# Nuclear pore complex protein Nup133 (Nup133), Mus musculus [Q8R0G9] (entries 1 to 184 of 368)

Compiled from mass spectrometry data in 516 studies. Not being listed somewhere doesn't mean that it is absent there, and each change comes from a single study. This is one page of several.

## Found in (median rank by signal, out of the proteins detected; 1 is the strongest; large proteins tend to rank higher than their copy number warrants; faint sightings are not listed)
- ML-1 cells  #250 of 7000 (1 study)
- NSC-34 cells  #380 of 6300 (1 study)
- N9 microglia  #420 of 6300 (1 study)
- lymph node T cells  #450 of 7000 (1 study)
- T cells  #450 of 6100 (3 studies, 360 to 1600)
- LLC cells  #470 of 5500 (1 study)
- B16-F10 cells  #550 of 7400 (1 study)
- blood myeloid cells  #510 of 6000 (1 study)
- embryo head  #570 of 7400 (1 study)
- retinal progenitor cells  #470 of 4700 (1 study)
- spermatogonia  #550 of 5900 (2 studies, 450 to 640)
- spermatocytes  #620 of 7000 (1 study)
- B16 cells  #560 of 5600 (1 study)
- somites  #650 of 7500 (1 study)
- kidney glomerulus  #720 of 8800 (1 study)
- posterior presomitic mesoderm  #660 of 7400 (1 study)
- anterior presomitic mesoderm  #670 of 7500 (1 study)
- activated B cells  #730 of 7800 (2 studies, 630 to 830)
- MH22a cells  #660 of 6300 (1 study)
- cortical astrocytes  #670 of 6500 (1 study)
- gastruloids  #600 of 5000 (1 study)
- colon epithelium (Mus musculus with Citrobacter rodentium)  #700 of 6300 (1 study)
- Th2 cells  #800 of 7200 (2 studies, 570 to 1000)
- dendritic cells  #230 of 560 (1 study)
- fibroblasts  #780 of 6400 (2 studies, 760 to 800)
- muscle satellite cells  #510 of 2700 (1 study)
- blood progenitor cells  #930 of 8300 (1 study)
- bone marrow pro/pre-B cells  #680 of 4200 (1 study)
- kidney medullary cells  #690 of 4200 (1 study)
- activated CD4+ T cells  #750 of 4600 (2 studies, 680 to 820)
- head  #840 of 5800 (1 study)
- mIMCD-3 cells  #790 of 5100 (2 studies, 780 to 800)
- Th17 cells  #750 of 4600 (2 studies, 480 to 1000)
- cytotoxic T cells  #910 of 6600 (5 studies, 760 to 1200)
- BV-2 cells  #920 of 6200 (3 studies, 870 to 2500)
- MIN6 cells  #880 of 5600 (2 studies, 560 to 1200)
- lung fibroblasts  #990 of 7100 (1 study)
- spinal cord neural stem cells  #890 of 5400 (1 study)
- spleen B cells  #990 of 5900 (2 studies, 910 to 1100)
- embryonic stem cells  #930 of 4900 (26 studies, middle half 630 to 1300)
- cortical neurons (Mus musculus with West Nile virus)  #940 of 4800 (1 study)
- Ba/F3 cells  #950 of 4900 (3 studies, 880 to 1100)
- C2C12 cells  #1100 of 6100 (2 studies, 160 to 2000)
- AML cells  #1000 of 5600 (1 study)
- neocortex  #980 of 5100 (1 study)
- spleen T cells  #800 of 3300 (1 study)
- hematopoietic stem cells  #990 of 5100 (2 studies, 990 to 1000)
- astrocytes  #1200 of 6800 (2 studies, 970 to 1300)
- hepatoma cells  #1300 of 8600 (1 study)
- pancreatic epithelial cells  #1000 of 5400 (1 study)
- iKras PDAC cells  #1000 of 5100 (1 study)
- primary myoblasts  #1000 of 5000 (2 studies, 730 to 1300)
- CLU177 cells  #930 of 4100 (1 study)
- forebrain  #1300 of 7600 (1 study)
- naive CD4+ T cells  #860 of 3500 (4 studies, 380 to 1200)
- CGR8 cells  #1200 of 6000 (1 study)
- CD8+ T cells  #1200 of 6500 (15 studies, middle half 810 to 1700)
- right ventricle  #1100 of 5100 (1 study)
- naive CD8+ T cells  #1000 of 4700 (2 studies, 830 to 1200)
- MutuDC cells  #1200 of 6400 (1 study)
- embryo  #1100 of 5400 (2 studies, 740 to 1500)
- LM3 cells  #1200 of 5800 (1 study)
- spinal cord stem cell cultures  #1100 of 4900 (1 study)
- B cells  #1200 of 6000 (3 studies, 370 to 1600)
- pluripotent stem cells  #1300 of 7000 (1 study)
- activated splenocytes  #1100 of 5000 (1 study)
- rectus femoris muscle  #820 of 2700 (1 study)
- T-cell blasts  #1000 of 4100 (1 study)
- neural progenitor cells  #1100 of 4600 (2 studies, 910 to 1300)
- GT1-7 cells  #1000 of 4200 (1 study)
- CD4+ T cells  #1300 of 6600 (8 studies, middle half 480 to 1700)
- neural stem cells  #1000 of 4000 (3 studies, 980 to 1100)
- preCFU-E bone marrow progenitors  #1100 of 4400 (1 study)
- colon epithelial cells  #1200 of 4700 (5 studies, 630 to 2000)
- MEF cells  #1200 of 5100 (1 study)
- diaphragm  #1300 of 6100 (1 study)
- MII oocytes  #1200 of 5200 (3 studies, 980 to 2400)
- preMegE bone marrow progenitors  #1100 of 4200 (1 study)
- embryonic cerebral cortex  #1400 of 6200 (2 studies)
- KP-1 cells  #1100 of 3600 (1 study)
- immortalized macrophages  #1300 of 4900 (1 study)
- lineage-negative bone marrow cells  #1100 of 4000 (1 study)
- skin fibroblasts  #1300 of 5400 (1 study)
- Neuro-2a cells  #1600 of 6900 (3 studies, 1400 to 1700)
- blastocyst  #1200 of 4300 (4 studies, 1000 to 1700)
- 8-cell embryo  #1200 of 3900 (2 studies)
- glomeruli  #1900 of 9700 (1 study)
- full-grown oocytes  #1200 of 3800 (2 studies, 1100 to 1200)
- ovary  #1600 of 6900 (2 studies, 1100 to 2100)
- liver endothelial cells  #1200 of 4100 (1 study)
- embryonic fibroblasts  #1400 of 5000 (25 studies, middle half 1100 to 1900)
- liver sinusoidal endothelial cells  #1600 of 6500 (1 study)
- back skin  #1200 of 3600 (1 study)
- Pfa1 cells  #1300 of 4100 (1 study)
- podocytes  #1500 of 5500 (2 studies)
- hepatocytes  #1700 of 7100 (2 studies, 1200 to 2200)
- inhibitory forebrain neurons  #1300 of 3800 (1 study)
- ileum  #1600 of 6100 (1 study)
- Hoxb8 progenitor cells  #1400 of 4800 (1 study)
- forebrain excitatory neurons  #1400 of 4700 (1 study)
- 4-cell embryo  #1200 of 3600 (2 studies, 1100 to 1400)
- blood basophils  #1300 of 3700 (1 study)
- Hoxb8-FL cells  #1100 of 2600 (1 study)
- muscle  #1200 of 3500 (1 study)
- bone marrow-derived macrophages  #1700 of 6100 (9 studies, middle half 1400 to 2600)
- NIH-3T3 cells  #1500 of 5300 (6 studies, 1300 to 2600)
- bone marrow neutrophils  #1400 of 4000 (3 studies, 1300 to 1900)
- small intestine epithelium  #1400 of 4200 (2 studies, 890 to 1900)
- KPK cells  #1300 of 3700 (1 study)
- leukemia stem cells  #1700 of 6100 (2 studies, 1400 to 2000)
- activated T cells  #1000 of 2300 (1 study)
- AML12 cells  #1400 of 4100 (3 studies, 1200 to 2700)
- pre-B cells  #1200 of 3000 (2 studies, 980 to 1400)
- splenic red pulp macrophages  #1800 of 6400 (1 study)
- hematopoietic progenitor cells  #1800 of 6600 (1 study)
- thymus  #2000 of 7900 (2 studies, 1700 to 2300)
- visceral adipose tissue  #2100 of 8700 (1 study)
- IMG microglial cells  #2000 of 7700 (2 studies, 1700 to 2300)
- mini-oocytes  #1800 of 6000 (1 study)
- glomerular endothelial cells  #1400 of 4000 (1 study)
- muscle stem cells  #1700 of 5900 (2 studies)
- 2-cell embryo  #1100 of 2200 (1 study)
- 1-cell embryo  #1100 of 2500 (1 study)
- intestinal organoids  #1600 of 4600 (3 studies, 1300 to 2600)
- lung tumor-derived cells  #980 of 1800 (1 study)
- J774A.1 cells  #1800 of 5900 (1 study)
- distal colon  #1800 of 6000 (1 study)
- cerebral microvessels  #1100 of 2300 (1 study)
- immortalized bone marrow-derived macrophages  #1700 of 5100 (3 studies, 1000 to 1800)
- late 2-cell embryo  #1700 of 5200 (2 studies, 1300 to 2000)
- bone marrow  #1900 of 6200 (3 studies, 1600 to 2200)
- lung neutrophils  #1500 of 4000 (2 studies, 1400 to 1600)
- bone marrow monocytes  #1500 of 4100 (1 study)
- Hoxb8-derived neutrophils  #1500 of 3900 (1 study)
- round spermatids  #1900 of 6100 (2 studies, 1300 to 2500)
- Hepa 1-6 cells  #2100 of 7800 (1 study)
- neural retina  #1900 of 6200 (2 studies, 1800 to 2100)
- induced regulatory T cells  #1500 of 3800 (1 study)
- tenocytes  #1900 of 6200 (1 study)
- Y1 cells  #1400 of 3400 (1 study)
- proximal colon  #1900 of 5900 (1 study)
- cortical thymic epithelial cells  #1300 of 2900 (1 study)
- bEnd.3 cells  #1800 of 5300 (2 studies, 1400 to 2200)
- testis  #2000 of 6600 (6 studies, 1300 to 4800)
- morula  #1600 of 4300 (2 studies, 1300 to 2000)
- gastric epithelial cells  #1700 of 4400 (1 study)
- pericytes  #1800 of 5000 (1 study)
- late 1-cell embryo  #1800 of 5200 (2 studies, 1400 to 2300)
- natural killer cells  #1700 of 4600 (2 studies, 1400 to 2000)
- jejunum  #2100 of 6700 (2 studies, 1100 to 3000)
- NCU10K cells  #1500 of 3600 (1 study)
- oocytes  #1500 of 3700 (3 studies, 1300 to 1900)
- preosteoclasts  #1900 of 5600 (1 study)
- cancer-associated fibroblasts  #1900 of 5500 (1 study)
- pelvis  #2000 of 6100 (1 study)
- cortical GFP-negative cells  #1600 of 3900 (2 studies, 1600 to 1700)
- E0771 cells  #2000 of 6000 (1 study)
- mast cells  #2100 of 6600 (1 study)
- femur  #2100 of 6200 (1 study)
- microglia  #2000 of 6000 (9 studies, middle half 1700 to 2500)
- mesangial cells  #1600 of 3500 (1 study)
- nucleus pulposus  #1700 of 4300 (1 study)
- spleen  #2200 of 6600 (11 studies, middle half 1700 to 2500)
- brain endothelial cells  #1800 of 4300 (5 studies, 900 to 2000)
- Pfa1 embryonic fibroblasts  #1200 of 1900 (1 study)
- gonadal white adipocytes  #2400 of 7600 (1 study)
- forearm bone  #2200 of 6400 (1 study)
- fetal liver HSPCs  #1700 of 3800 (1 study)
- pancreatic cancer organoids  #2000 of 5100 (1 study)
- TtT/GF cells  #1200 of 2000 (1 study)
- C2C12 myotubes  #2000 of 5400 (2 studies, 1700 to 2300)
- colon (Mus musculus with Citrobacter rodentium)  #1900 of 4700 (1 study)
- small cell lung cancer cells  #2100 of 5700 (1 study)
- BMA3.1A7 cells  #2100 of 5500 (1 study)
- subcutaneous adipose tissue  #2200 of 6200 (2 studies, 2100 to 2300)
- cortical cultures (Mus musculus with Human alphaherpesvirus 1)  #1800 of 4100 (1 study)
- lung tumor  #2000 of 5000 (2 studies, 1500 to 2600)
- forepaw  #1700 of 3500 (1 study)
- RAW264.7 cells  #2000 of 5100 (4 studies, 1900 to 2500)
- calvaria  #2000 of 4600 (1 study)
- macrophages  #2200 of 5500 (2 studies)
- cecal submucosal edema  #1400 of 2100 (1 study)
- neuroblastoma tumor  #2700 of 8200 (2 studies, 1200 to 4300)
- bone marrow-derived dendritic cells  #1700 of 3200 (1 study)